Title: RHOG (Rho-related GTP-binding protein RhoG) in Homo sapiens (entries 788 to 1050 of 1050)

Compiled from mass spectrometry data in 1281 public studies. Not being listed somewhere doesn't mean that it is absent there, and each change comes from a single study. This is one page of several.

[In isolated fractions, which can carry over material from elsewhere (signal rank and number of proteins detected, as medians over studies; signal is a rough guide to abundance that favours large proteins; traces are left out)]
• vascular smooth muscle cells, extracellular vesicles | rank 370 of 3900 (1 study)
• iPSC-derived astrocytes, extracellular vesicles | rank 360 of 3600 (1 study)
• apoptotic bodies, extracellular vesicles | rank 290 of 2200 (1 study)
• CD4+ T cells, cell surface | rank 120 of 420 (1 study)
• ARPE-19 cells, extracellular vesicles | rank 260 of 1700 (1 study)
• hippocampus, extracellular matrix | rank 140 of 500 (1 study)
• HUVEC, extracellular vesicles (Homo sapiens with Zika virus) | rank 170 of 660 (1 study)
• saliva, extracellular vesicles | rank 220 of 1100 (1 study)
• SK-MEL-147 cells, extracellular vesicles | rank 150 of 500 (1 study)
• Kelly cells, plasma membrane | rank 380 of 3400 (1 study)
• primary NK cells, extracellular vesicles | rank 280 of 1700 (1 study)
• appendix, lysosome-enriched fraction | rank 320 of 2100 (1 study)
• iPSC-derived astrocytes, extracellular vesicles (Homo sapiens with JC polyomavirus) | rank 420 of 3600 (1 study)
• PC-3 cells, extracellular vesicles | rank 220 of 1000 (1 study)
• trophectoderm stem cells, extracellular vesicles | rank 330 of 2300 (1 study)
• amniotic fluid, extracellular vesicles | rank 410 of 3400 (3 studies, 350 to 1300)
• glioma cells, extracellular vesicles | rank 230 of 980 (1 study)
• NB-EBC1 cells, plasma membrane | rank 520 of 5000 (1 study)
• OMM2.5 cells, extracellular vesicles | rank 300 of 1600 (1 study)
• ascites, extracellular vesicles | rank 290 of 1500 (1 study)
• MRC-5 cells, membranes | rank 410 of 2800 (1 study)
• IMR-90 cells, insoluble fraction | rank 660 of 7300 (1 study)
• SK-OV-3 cells, extracellular vesicles | rank 270 of 1200 (1 study)
• SK-N-BE(2)-C cells, plasma membrane | rank 580 of 4900 (1 study)
• umbilical vein endothelial cells, mitochondria (Homo sapiens with Acinetobacter baumannii) | rank 420 of 2600 (1 study)
• NGP cells, plasma membrane | rank 620 of 5500 (1 study)
• wound fluid, peptide fraction (<30 kDa filtrate) | rank 250 of 840 (1 study)
• glioblastoma cells, mitochondria-associated membranes | rank 740 of 7500 (1 study)
• U2OS cells, mitochondria-enriched membranes | rank 530 of 3900 (1 study)
• myoblasts, membranes | rank 470 of 3000 (1 study)
• A549 cells, late endosomes (Homo sapiens with Influenza A virus) | rank 740 of 7200 (1 study)
• HCT116 cells, membranes | rank 480 of 3100 (2 studies, 390 to 580)
• placental mesenchymal stromal cells, extracellular vesicles | rank 260 of 880 (1 study)
• spinal cord, synaptoneurosomes | rank 660 of 5500 (1 study)
• fibroblasts, mitochondria-enriched membranes | rank 500 of 3100 (1 study)
• induced pluripotent stem cells, mitochondria-enriched membranes | rank 540 of 3300 (1 study)
• brain, sarkosyl-insoluble fraction | rank 470 of 2500 (1 study)
• A549 cells, early endosomes (Homo sapiens with Influenza A virus) | rank 820 of 7400 (1 study)
• U2OS cells, mitochondrial membranes | rank 590 of 3600 (1 study)
• seminal plasma, extracellular vesicles | rank 470 of 2200 (1 study)
• brain, extracellular matrix | rank 360 of 1200 (1 study)
• white matter, extracellular vesicles | rank 620 of 3500 (1 study)
• PANC-1 cells, culture medium | rank 420 of 1600 (1 study)
• umbilical vein endothelial cells, mitochondria | rank 580 of 2900 (1 study)
• HEK293T cells, extracellular vesicles | rank 500 of 2100 (3 studies, 400 to 520)
• EBV B lymphoblastoid cells, cell surface | rank 580 of 2700 (1 study)
• SEM cells, cell surface | rank 550 of 2400 (1 study)
• cerebral cortex, sarkosyl-insoluble fraction | rank 480 of 1800 (1 study)
• Jurkat cells, SMA-resistant membranes | rank 440 of 1500 (1 study)
• HEK293 cells, mitochondria | rank 960 of 7000 (2 studies, 730 to 1200)
• angular gyrus, sarkosyl-insoluble fraction | rank 1000 of 7500 (1 study)
• Expi293F cells, extracellular vesicles | rank 640 of 2900 (1 study)
• HEK293T cells, lysosomes | rank 630 of 2700 (1 study)
• lung, soluble fraction | rank 580 of 2300 (1 study)
• virions (Human betaherpesvirus 5 with Homo sapiens) | rank 580 of 2300 (2 studies, 380 to 770)
• KOPN-8 cells, cell surface | rank 570 of 2100 (1 study)
• HUVEC, extracellular matrix deposit | rank 510 of 1700 (1 study)
• blood plasma, extracellular vesicles | rank 580 of 2100 (2 studies, 400 to 760)
• breast adipose tissue, extracellular vesicles | rank 590 of 2300 (1 study)
• liver, RIPA-soluble fraction | rank 600 of 2200 (1 study)
• foreskin fibroblasts, cytoplasm | rank 970 of 5900 (1 study)
• HT-29 cells, extracellular vesicles | rank 620 of 2300 (1 study)
• HL-60 cells, nucleus | rank 560 of 1900 (1 study)
• SH-SY5Y cells, mitochondria | rank 700 of 3000 (1 study)
• NCCIT cells, membranes | rank 760 of 3400 (1 study)
• RPE1 cells, chromatin | rank 900 of 4600 (1 study)
• K562 cells, mitochondria | rank 740 of 3100 (1 study)
• BV-173 cells, cell surface | rank 670 of 2500 (1 study)
• HEK293T cells, REEP5-positive ER membrane vesicles | rank 810 of 3700 (1 study)
• HEK293 cells, exported nanoparticle-condensate complexes | rank 690 of 2500 (1 study)
• HCT116 cells, mitochondria | rank 740 of 2700 (1 study)
• TOM-1 cells, cell surface | rank 680 of 2300 (1 study)
• MM.1S cells, cell surface | rank 780 of 2900 (1 study)
• MDA-MB-231 cells, nucleus | rank 1000 of 4600 (1 study)
• HEK293T cells, microsomes | rank 1200 of 6400 (1 study)
• BEAS-2B cells, cytoplasm | rank 980 of 3800 (1 study)
• SU-DHL-5 cells, chromatin | rank 980 of 3400 (1 study)
• engineered vascular tissue, ECM-enriched extract (guanidine) | rank 1500 of 7800 (1 study)
• K562 cells, NP-40-soluble fraction | rank 1300 of 5400 (1 study)
• nasal epithelial cells, mucus | rank 1100 of 4000 (1 study)
• cerebral cortex, synaptoneurosomes | rank 1300 of 5400 (1 study)
• rhabdomyosarcoma cells, membranes | rank 1200 of 4500 (1 study)
• HCT116 cells, nucleus | rank 1300 of 4700 (1 study)
• cerebral cortex, microvessels | rank 1500 of 6100 (1 study)
• engineered vascular tissue, soluble extract | rank 1800 of 8100 (1 study)
• PC-3 cells, membranes | rank 1300 of 4600 (1 study)
• iPSC-derived cardiac fibroblast matrix, decellularized extracellular matrix | rank 1500 of 5700 (1 study)
• fibroblasts, organelles | rank 1700 of 6700 (1 study)
• fibroblasts, organelles (Homo sapiens with Murine respirovirus) | rank 1800 of 6700 (1 study)

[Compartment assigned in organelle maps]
• plasma membrane | U2OS cells, Flp-In 293 cells, HEK293 cells, iNeurons, CFBE41o- cells, A549 cells
• cytoplasm (UniProt gives cell membrane) | MRC-5 cells, fibroblasts

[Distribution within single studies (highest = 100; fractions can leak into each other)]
• autonomic ganglia cancer cell lines 100, haematopoietic and lymphoid cancer cell lines 98, upper aerodigestive tract cancer cell lines 86, kidney cancer cell lines 85, down to prostate cancer cell lines 36
• SK-BR-3 cells 100, BT-549 cells 88, LCC2 cells 58, HCC1954 cells 57, down to MCF7 cells 40
• MDA-MB-157 cells 100, BT-20 cells 93, SUM149PT cells 84, HCC1143 cells 74, down to MCF7 cells 43
• Kupffer cells 100, liver sinusoidal endothelial cells 22, hepatic stellate cells 20, hepatocytes 5
• foreskin fibroblasts 100, embryoid bodies 40, induced pluripotent stem cells 37
• HT-29 cells 100, RKO cells 53, induced pluripotent stem cells 38
• foreskin fibroblasts 100, embryonic stem cells 54, embryoid bodies 50
• A-498 cells 100, ECRF24 cells 93, Caki-1 cells 87, ACHN cells 46, down to Caki-2 cells 43
• EBV B lymphoblastoid cells cell surface 100, SEM cells cell surface 97, KOPN-8 cells cell surface 91, BV-173 cells cell surface 77, down to RS4;11 cells cell surface 28
• OCI-AML5 cells 100, HL-60 cells 87, UT-7 cells 86, SKM-1 cells 78, down to RS4;11 cells 25
• RPMI-7951 cells 100, SK-MEL-1 cells 100, SK-MEL-3 cells 84, G-361 cells 84, down to A375 cells 49
• TALL-104 cells 100, PEER cells 95, MOLT-13 cells 94, BE-13 cells 74, down to NALM-16 cells 30
• SU.86.86 cells 100, TT cells 50, KYSE-270 cells 35, COR-L24 cells 25
• foreskin fibroblasts 100, embryonic stem cells 30, 2102Ep cells 26
• HUVEC 100, iPSC-derived endothelial cells 75, induced pluripotent stem cells 33
• fractions of trophectoderm stem cells: extracellular vesicles 100, nanovesicles 21, whole 17
• Jurkat cells 100, CAL-33 cells 51, SK-N-AS cells 40, HEK293T cells 16
• RPE1 cells 100, HCT116 cells 89, U2OS cells 81, HEK293T cells 44
• SNU-387 cells 100, HLF cells 72, Hep3B cells 71, HLE cells 59, down to Huh7 cells 18
• K562 cells 100, BLM cells 76, Jurkat cells 76, SK-MEL-147 cells 49, down to MCF7 cells 17
• PANC-1 cells 100, AsPC-1 cells 74, SW1990 cells 57, Panc 10.05 cells 54, down to HPAC cells 26
• Jurkat cells 100, K562 cells 45, U2OS cells 34, RKO cells 28, down to HEK293 cells 8
• SNU-387 cells 100, PH5CH-LTm cells 86, PH5CM-LTb1 cells 78, HLF cells 73, down to Huh7 cells 18
• GIN31 cells 100, astrocytes 87, GIN28 cells 80, GIN8 cells 49
• SK-OV-3 cells 100, NIH:OVCAR-3 cells 66, OVSAHO cells 49, ES-2 cells 46, down to IGROV1 cells 23
• bone marrow reticulocytes 100, reticulocytes 46
• NOMO-1 cells 100, MOLM-16 cells 85, K562 cells 42
• fractions of HEK293T cells: REEP5-positive ER membrane vesicles 100, microsomes 63, whole 27

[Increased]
• ascending colon biopsies from pediatric patients; Crohn's disease affected area vs control: 2× (n=32)
• primary B cells isolated from human peripheral blood and cultured; EBV infection (4 days) vs uninfected: 1.4× (n=3)
• primary B cells isolated from human peripheral blood and cultured; EBV infection (7 days) vs uninfected: 1.5× (n=3)
• primary B cells isolated from human peripheral blood and cultured; EBV infection (14 days) vs uninfected: 1.4× (n=3)
• large extracellular vesicles isolated from blood plasma of healthy adults; 7 days storage vs immediate processing, citrate tube: 6.8× (n=3)
• human bone marrow reticulocytes vs human circulating reticulocytes isolated from peripheral blood; bone marrow (immature) reticulocytes vs circulating reticulocytes: 1.8× (n=4)
• engineered cardiac microtissues from human embryonic stem cell-derived cardiomyocytes and fibroblasts; hESC-macrophage engraftment vs no macrophages, day 3: 3.5× (n=7)
• engineered cardiac microtissues from human embryonic stem cell-derived cardiomyocytes and fibroblasts; hESC-macrophage engraftment vs no macrophages, day 14: 2.4× (n=9)
• cultured human cells; STM METTL3 inhibitor vs DMSO: 1.8× (n=4)
• human neocortex-derived neuroepithelial stem cell cultures; 120 days of differentiation vs undifferentiated stem cells: 1.6× (n=2)
• pan-cytokeratin-positive keratinocytes laser-microdissected from FFPE skin biopsies of people; toxic epidermal necrolysis vs healthy skin: 1.5× (n=5)
• esophageal biopsies from people; active eosinophilic esophagitis vs controls without active disease: 1.5× (n=15)
• human gingival fibroblasts cultured in vitro; HSV-1 infection 72 h vs 0 h: 1.5× (n=3)
• human HCC827 lung adenocarcinoma cells; gefitinib-resistant HCC827/GR vs parental HCC827: 2.5× (n=3)
• mitochondria isolated from human HEK293 cells; GTPBP8 knockout vs wild type: 1.6× (n=3)
• human HEK293 wild-type cells; hypoxia (1% O2, 1 week) vs normoxia (21% O2): 1.8× (n=3)
• human HEK293T cells; MG132 vs DMSO in cysteine-free medium: 2.5× (n=4)
• CD34-positive hematopoietic stem cells from mobilized peripheral blood of healthy donors, expanded in vitro; 14 days on 2D polystyrene vs day 0: 1.8× (n=4)
• human induced pluripotent stem cells undergoing hepatogenic differentiation; day 12 of hepatogenic differentiation vs day 0 undifferentiated: 2× (n=4)
• human induced pluripotent stem cells undergoing hepatogenic differentiation; day 20 of HC3X differentiation vs day 0 undifferentiated: 2.2× (n=4)
• human HL-60 clone 15 cells; sodium butyrate (0.5 mM, 5 days) vs undifferentiated: 1.5× (n=4)
• human imBMEP-A immortalized bone marrow erythroid progenitor cells; day 7 vs day 0 of differentiation: 1.8× (n=8)
• induced hepatocytes differentiated from human iPSCs in culture vs human induced pluripotent stem cells; induced hepatocytes vs iPSCs, both control: 1.9× (n=5)
• human iPSC-derived endothelial cells vs human induced pluripotent stem cells; iPSC-derived endothelial cells (day 21) vs undifferentiated iPSCs: 2.3× (n=3)
• human induced pluripotent stem cells differentiated into keratinocytes in culture; day 17 of differentiation vs day 0: 2.5× (n=5)
• macrophages differentiated from human induced pluripotent stem cells; IFNγ plus LPS vs IL-4 (48 h): 1.8× (n=3)
• human Ff-I01 iPSCs differentiated into hepatocyte-like cells in 2D culture; day 4 of differentiation vs day 0 iPSCs: 1.7× (n=2)
• human Ff-I01 iPSCs differentiated into hepatocyte-like cells in 2D culture; day 7 of differentiation vs day 0 iPSCs: 2.5× (n=3)
• human Ff-I01 iPSCs differentiated into hepatocyte-like cells in 2D culture; day 9 of differentiation vs day 0 iPSCs: 2.4× (n=3)
• human Ff-I01 iPSCs differentiated into hepatocyte-like cells in 2D culture; day 11 of differentiation vs day 0 iPSCs: 3.1× (n=3); this study has 3 more such comparisons
• human K029A melanoma cells; pitavastatin plus GGPP vs pitavastatin alone, in BRAF-inhibitor resistant cells: 1.6× (n=3)
• lysosomes isolated by Lyso-IP from human K562 CRISPRi cells (total lysosomal extract); MYLIP knockdown vs non-targeting control: 1.4× (n=3)
• adjacent non-tumour kidney tissue from patients with chromophobe renal cell carcinoma; chromophobe renal cell carcinoma tumour vs adjacent healthy kidney tissue: 2.5× (n=10)
• liver tissue from patients with hepatocellular carcinoma; hepatocellular carcinoma tumor vs adjacent non-tumor tissue: 1.6× (n=124)
• formalin-fixed paraffin-embedded liver tissue from patients with hepatocellular carcinoma; lymphocyte-rich hepatocellular carcinoma vs adjacent normal tissue: 1.6× (n=13)
• RIPA-insoluble protein fraction of human liver tissue; severe alcohol-related hepatitis vs alcohol-related cirrhosis: 1.8× (n=11)
• human MDA-MB-231 breast cancer cells; palbociclib (7 days) vs DMSO, in serum-containing medium: 1.3× (n=2)
• human MDA-MB-231 breast cancer cells; palbociclib (7 days) vs DMSO, serum-free medium for the last 24 h: 1.3× (n=3)
• human MDA-MB-231 breast cancer cells vs human MCF-10A breast epithelial cells; MDA-MB-231 triple-negative breast cancer cells vs non-tumorigenic MCF-10A cells: 1.9× (n=9)
• formalin-fixed paraffin-embedded pancreas tissue from people; pancreatoblastoma vs normal: 1.6× (n=9)
• formalin-fixed paraffin-embedded pancreas tissue from people; pancreatic ductal adenocarcinoma vs normal: 2.8× (n=9)
• human PaTu-8902 pancreatic cancer cells; 500 nM brequinar (7 days) vs DMSO: 1.3× (n=3)
• human ReNcell neural stem cells differentiated into neurons; day 8 vs day 0 of neuronal induction, 3D culture: 1.4× (n=2)
• human ReNcell neural stem cells differentiated into neurons; day 18 vs day 0 of neuronal induction, 3D culture: 1.7× (n=2)
• human SH-SY5Y neuroblastoma cells; retinoic acid in 10% FBS for 6 days vs undifferentiated: 1.9× (n=3)
• sonicate fluid from arthroplasty components removed at revision surgery from people; periprosthetic joint infection vs non-infectious arthroplasty failure: 2.9× (n=24)
• human SW620 colorectal adenocarcinoma cells vs human SW480 colorectal adenocarcinoma cells; SW620 vs SW480 cells: 1.3× (n=3)
• culture supernatant of human THP-1 cells; TNF plus cycloheximide (4 h) vs before treatment: 3.6× (n=4)
• culture supernatant of human THP-1 cells; TNF plus cycloheximide (24 h) vs before treatment: 1.7× (n=4)
• extracellular vesicles from human U266 multiple myeloma cells vs extracellular vesicles from human MM.1s multiple myeloma cells; U266 EVs vs MM.1s EVs: 4× (n=3)

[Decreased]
• human 22Rv1 prostate cancer cells vs human RWPE-1 benign prostate epithelial cells; 22Rv1 prostate cancer cells vs benign RWPE-1 cells, both in MEM: 2.5× (n=3)
• brain microvessels isolated from post-mortem human cortex; development group (neonates and infants) vs children and adults: 2× (n=10)
• human HEK293T cells; NDUFS6 knockout vs wild type: 1.6× (n=3)
• human HFFF-TERT fibroblasts, cell-surface glycoprotein enrichment; vaccinia virus infection (18 h) vs mock: 1.6× (n=2)
• H9 human embryonic stem cells differentiating into induced neurons by NGN2 induction; day 12 vs day 0 of neuronal differentiation: 1.3× (n=2)
• human iPSC-derived NGN2-induced glial-free excitatory neurons (igNeurons) differentiated from iPSCs; 9 days of differentiation vs undifferentiated iPSCs: 3.4× (n=3)
• human iPSC-derived NGN2-induced glial-free excitatory neurons (igNeurons) differentiated from iPSCs; day 40 neurons vs undifferentiated iPSCs: quantified only in iPSC day 0 (n=3)
• human iPSC-derived cells carrying doxycycline-inducible NGN2, cultured feeder-free; day 7 of neuronal induction vs undifferentiated iPSCs: 4.3× (n=3)
• human iPSC-derived cells carrying doxycycline-inducible NGN2, cultured feeder-free; day 14 of neuronal induction vs undifferentiated iPSCs: 3× (n=3)
• human induced pluripotent stem cells 201B7 vs human dermal fibroblasts HDF1388 in culture; iPSC 201B7 vs parental dermal fibroblasts: 4.3× (n=3)
• small extracellular vesicles from the supernatant of human iPSC-derived astrocytes; JC polyomavirus infection (day 14) vs mock infection: 1.5× (n=4)
• small extracellular vesicles from the supernatant of human iPSC-derived astrocytes; JC polyomavirus infection (day 28) vs mock infection: 1.7× (n=4)
• human KOLF2.1J iPSCs differentiated into neurons in culture; day 3 of neuronal differentiation vs undifferentiated iPSCs: 1.6× (n=5)
• human KOLF2.1J iPSCs differentiated into neurons in culture; day 7 of neuronal differentiation vs undifferentiated iPSCs: 2.6× (n=5)
• human KOLF2.1J iPSCs differentiated into neurons in culture; day 10 of neuronal differentiation vs undifferentiated iPSCs: 3.6× (n=5)
• human KOLF2.1J iPSCs differentiated into neurons in culture; day 14 of neuronal differentiation vs undifferentiated iPSCs: 3.6× (n=5); this study has 2 more such comparisons
• human K029A melanoma cells; pitavastatin (24 h) vs DMSO, in BRAF-inhibitor resistant cells: 1.6× (n=3)
• human K029A melanoma cells; chronic BRAF-inhibitor resistant vs parental, both DMSO-treated: 1.8× (n=3)
• chronically BRAF-inhibitor adapted human K029A melanoma cells; pitavastatin (24 h) vs DMSO, in LacZ-expressing cells: 1.4× (n=3)
• human K562 cells; HSP90beta knockout vs empty vector: 1.5× (n=5)
• fresh-frozen tumour tissue from patients with liver or bile duct cancers; hepatocellular carcinoma vs intrahepatic cholangiocarcinoma on normal liver: 2.1× (n=6)
• human LNCaP prostate cancer cells vs human RWPE-1 benign prostate epithelial cells; LNCaP prostate cancer cells vs benign RWPE-1 cells, both in MEM: 2.2× (n=3)
• formalin-fixed paraffin-embedded soft tissue sarcoma tumours from patients; leiomyosarcoma vs undifferentiated pleomorphic sarcoma: 1.6× (n=10)
• formalin-fixed paraffin-embedded soft tissue sarcoma tumours from patients; synovial sarcoma vs undifferentiated pleomorphic sarcoma: 1.9× (n=8)
• urothelial bladder cancer tissue from patients; stage T1 grade 2-3 vs stage Ta grade 1 tumours: 1.6× (n=6)
• urothelial bladder cancer tissue from patients; stage T2-T3 grade 3 vs stage Ta grade 1 tumours: 1.6× (n=6)
• laser-microdissected formalin-fixed post-mortem human brain tissue; MS chronic inactive lesion vs control white matter: 5.7× (n=3)
• laser-microdissected formalin-fixed post-mortem human brain tissue; MS chronic inactive lesion vs MS periplaque white matter: 3.9× (n=3)

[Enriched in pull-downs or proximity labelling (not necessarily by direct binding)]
• extracellular vesicles from primary human adipose-derived stem/stromal cells cultured in serum-free medium vs conditioned medium of primary human adipose-derived stem/stromal cells cultured in serum-free medium; extracellular vesicles vs conditioned medium: quantified only in ASC vesicles (n=3)
• streptavidin pull-downs of OSTAC-biotinylated proteins from human AML-3 leukemia cells; C15TeOPP probe vs FPP control: 2.5× (n=3)
• anti-HA pull-downs of lysate from human BT549 breast cancer cells; HA-Ub-PA probe pull-down vs no-probe control: 2.1× (n=2)
• streptavidin pull-downs of biotinylated proteins from human HEK293 (Flp-In T-REx) cells expressing PSMA4-miniTurbo vs streptavidin pull-downs of biotinylated proteins from human HEK293 (Flp-In T-REx) cells expressing miniTurbo alone; PSMA4-miniTurbo pull-down vs miniTurbo-only control pull-down, both untreated: 2.7× (n=4)
• streptavidin pull-downs from human HEK293 cells; EHMT2-BirA*Flag pull-down vs BirA*Flag alone: 6.6× (n=3)
• anti-FLAG pull-downs from human HEK293 cells; wild-type PKA C alpha pull-down vs negative control: quantified only in PKA Ca WT (n=2)
• anti-FLAG pull-downs from human HEK293 cells; PKA C alpha W197R pull-down vs negative control: quantified only in PKA Ca W197R (n=2)
• streptavidin pull-downs of APEX2-biotinylated proteins from human HEK293T cells; lysosomal APEX2 (LAMP1) vs cytosolic APEX2 (NES): 2.5× (n=3)
• streptavidin pull-downs of APEX2-biotinylated proteins from human HEK293T cells; late endosome/lysosome APEX2 (LAMTOR1) vs cytosolic APEX2 (NES): 2.4× (n=3)
• Af1521 macrodomain pull-downs from human HEK293T cells expressing YFP-PARP14 vs empty control-bead pull-downs from human HEK293T cells expressing YFP-PARP14; Af1521 beads vs empty beads, with wild-type PARP14 expressed: 2.3× (n=5, technical repeats)
• Af1521 macrodomain pull-downs from human HEK293T cells expressing YFP-PARP14 vs empty control-bead pull-downs from human HEK293T cells expressing YFP-PARP14; Af1521 beads vs empty beads, with macrodomain 1 mutant PARP14 expressed: 2.2× (n=5, technical repeats)
• anti-FLAG pull-downs from mitochondria of human HEK293T cells; TOMM22-FLAG pull-down vs empty vector pull-down, both after tBu-PhoX crosslinking: 5.7× (n=5)
• streptavidin pull-downs of biotinylated proteins from human HMC-1.2 mast cell leukemia cells expressing IRE1α-TurboID vs streptavidin pull-downs of biotinylated proteins from human HMC-1.2 mast cell leukemia cells expressing V5-TurboID; IRE1α-TurboID vs V5-TurboID control, both with tunicamycin: 2× (n=3)
• anti-FLAG pull-downs from human Huh7 cells expressing FLAG-tagged dengue virus envelope protein; wild-type envelope pull-down vs control pull-down: quantified only in Huh7 WT E (n=3)
• anti-FLAG pull-downs from human Huh7 cells expressing FLAG-tagged dengue virus envelope protein; E273T envelope pull-down vs control pull-down: quantified only in Huh7 E273T (n=3)
• streptavidin pull-downs of biotinylated proteins from human MRC-5/hTERT lung fibroblasts expressing TurboID fusions; STAT1-TurboID vs TurboID-GFP, no IFN-α2: quantified only in STAT1 0 min (n=3)
• streptavidin pull-downs of biotinylated proteins from human MRC-5/hTERT lung fibroblasts expressing TurboID fusions; STAT1-TurboID vs TurboID-GFP, both with IFN-α2 for 20 min: quantified only in STAT1 20 min (n=3)
• anti-EVI1 immunoprecipitates from nuclear lysates of human MUTZ3 cells vs IgG control immunoprecipitates from nuclear lysates of human MUTZ3 cells; EVI1 IP vs IgG IP, in 4x PLASS control cells: quantified only in EVI1 IP PLASS (n=3)
• immunoprecipitates from oocyte-like cells differentiated from human H9 embryonic stem cells with BMP4 and BOLL overexpression; anti-BOLL pull-down vs IgG control pull-down: 5.8× (n=2)
• StcE E447D mucin pull-downs from human OVCAR-3 ovarian cancer cell lysate vs human OVCAR-3 ovarian cancer cell lysate; StcE E447D pull-down vs unenriched lysate: 12× (n=3)
• StcE E447D mucin pull-downs from human SK-BR-3 breast cancer cell lysate vs human SK-BR-3 breast cancer cell lysate; StcE E447D pull-down vs unenriched lysate: 32× (n=3)
• surface-biotinylated proteins from human U-87 MG glioblastoma cells; biotin-labelled surface pull-down vs no-biotin control: quantified only in U87 biotin (n=3)

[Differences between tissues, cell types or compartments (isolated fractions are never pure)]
• Homo sapiens; embryonal carcinoma cells vs foreskin fibroblasts: 3.6× lower (n=3)
• extracellular vesicles isolated by density gradient from postmortem brain tissue of individuals with Alzheimer's disease; density fraction 4 (endo-lysosomal-enriched EVs) vs fraction 1 (plasma membrane-enriched EVs): 2.1× lower (n=8)
• extracellular vesicles isolated by density gradient from postmortem brain tissue of individuals with Alzheimer's disease; density fraction 7 (mitochondria-enriched EVs) vs fraction 4 (endo-lysosomal-enriched EVs): 1.7× lower (n=8)
• extracellular vesicles isolated by density gradient from postmortem brain tissue of individuals with Alzheimer's disease; density fraction 8 vs fraction 1: 5.1× lower (n=5)
• archival FFPE triple-negative breast cancer tissue, laser-microdissected cellular neighborhoods; immune-enriched vs tumor-enriched cellular neighborhood: 5.9× higher (n=4)
• Homo sapiens cardiac progenitor cells extracellular vesicles; P1 subpopulation vs unfractionated bulk sEVs: 2.9× higher (n=4)
• small extracellular vesicles from human cardiac progenitor cell cultures, SEC-separated; P1 vs P2 subpopulation: 2.3× higher (n=4)
• Homo sapiens; CD8+ T cells vs B cells: 1.6× higher (n=4)
• cortical brain tissue of healthy adult humans; isolated cerebral vessels vs bulk cortical tissue: 2.4× lower (n=4)
• conditioned medium of human DiFi colorectal cancer cells; exomeres vs extracellular vesicle pellet, 2D culture: quantified only in EV pellet 2D (n=3)
• conditioned medium of human DiFi colorectal cancer cells; supermeres vs extracellular vesicle pellet, 2D culture: quantified only in EV pellet 2D (n=3)
• conditioned medium of human DiFi colorectal cancer cells grown in a 3D hollow-fiber bioreactor; heavy EVs vs small EVs: 9.1× lower (n=4)
• conditioned medium of human DiFi colorectal cancer cells grown in a 3D hollow-fiber bioreactor; non-vesicular fraction vs small EVs: quantified only in Small EVs (n=4)
• Homo sapiens; embryonic stem cells vs foreskin fibroblasts: 3.3× lower (n=3)
• laser-microdissected epithelial cells from human fallopian tube lesions and high-grade serous carcinoma; FOXJ1-positive vs FOXJ1-negative epithelium: 1.8× lower (n=25)
• Homo sapiens; fibroblasts vs embryonic stem cells: 3.3× higher (n=3)
• laser-capture microdissected formalin-fixed lung tissue from humans; fibroblastic foci vs IPF alveoli: 3.3× higher (n=12)
• Homo sapiens; fibroblasts vs iPSCs: 2.7× higher (n=3)
• Homo sapiens; foreskin fibroblasts vs H9 embryonic stem cells: 1.8× higher (n=3)
• Homo sapiens; foreskin fibroblasts vs HS980 embryonic stem cells: 1.6× higher (n=3)
• Homo sapiens foreskin fibroblasts; nuclear vs cytoplasmic fraction, mock-infected: 3.1× lower (n=3)
• Homo sapiens HBMEC/ciB cells; plasma membrane vs crude membrane in HBMEC/ciB cells: 1.6× higher (n=3)
• human HEK293T cells expressing cleavable epitope-tagged REEP5; microsomes vs cell lysate: 2.2× higher (n=3)
• Homo sapiens; hepatic stellate cells vs hepatocytes: 3.6× higher (n=3)
• Homo sapiens; HepG2 cells vs PH5CH hepatocytes: 2× lower (n=3)
• Homo sapiens; HT-29 cells vs iPSCs: 2.7× higher (n=3)
• Homo sapiens; HUVECs vs iPSCs: 3× higher (n=3)
• extracellular vesicles from conditioned medium of human Jurkat cells; 100,000 g pellet vs 10,000 g pellet: 2.1× higher (n=3)
• Homo sapiens; KURAMOCHI vs NIHOVCAR3 cells: 1.6× lower (n=6)
• Homo sapiens; liver sinusoidal endothelial cells vs hepatocytes: 3.7× higher (n=3)
• Homo sapiens; monocytes vs CD8+ T cells: 2.1× higher (n=4)
• Homo sapiens; stroma vs tumor epithelium: 2.1× higher (n=15)
• Homo sapiens; PC3 vs 22RV1 cells, both vehicle controls in full medium: 2.5× higher (n=2)
• Homo sapiens; RKO cells vs iPSCs: 1.4× higher (n=3)
• Homo sapiens cell surface; RS4;11 B-ALL cells vs EBV B lymphoblastoid cells: 3.5× lower (n=3)
• Homo sapiens; SCC-25 cells vs HSC-6 cells: 2.3× higher (n=3)
• human SW480 colorectal cancer cells; small extracellular vesicles vs cell lysate: 7.5× higher (n=3)
• human SW480 colorectal cancer cells; large extracellular vesicles vs cell lysate: 5.9× higher (n=3)
• human SW620 colorectal cancer cells; small extracellular vesicles vs cell lysate: 11× higher (n=3)
• human SW620 colorectal cancer cells; large extracellular vesicles vs cell lysate: 12× higher (n=3)
• human SW620 colorectal cancer cells; small membrane-bound remnants vs cell lysate: 4.7× higher (n=3)
• Homo sapiens trophectoderm stem cells; extracellular vesicles vs whole cell lysate: 6.1× higher (n=6)
• Homo sapiens white matter; purified myelin vs white matter homogenate: 2× higher (n=2)
• laser-microdissected formalin-fixed post-mortem human brain tissue; white matter vs cortex in control brain: 9.7× higher (n=3)